Title: Staphylococcus aureus SAUSA300_1312 – Acetyltransferase, GNAT family

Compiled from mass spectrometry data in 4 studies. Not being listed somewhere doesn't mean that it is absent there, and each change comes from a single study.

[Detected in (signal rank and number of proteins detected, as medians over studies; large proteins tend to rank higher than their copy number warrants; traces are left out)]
- cultured cells: rank 620 of 1700 (4 studies, 310 to 1100)

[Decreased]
- Staphylococcus aureus USA300 Lac (JE2) cells; 6 µM L15 (5 h) vs DMSO: 11x (n=4)
- cells of Staphylococcus aureus USA300 LAC grown in TSB; 6 h vs 3 h of growth: 1.6x (n=4)
- cells of Staphylococcus aureus USA300 LAC grown in TSB; 16 h vs 3 h of growth: 1.9x (n=4)
- secreted proteins from Staphylococcus aureus USA300 LAC cultures grown in TSB; 16 h vs 3 h of growth: 2.3x (n=4)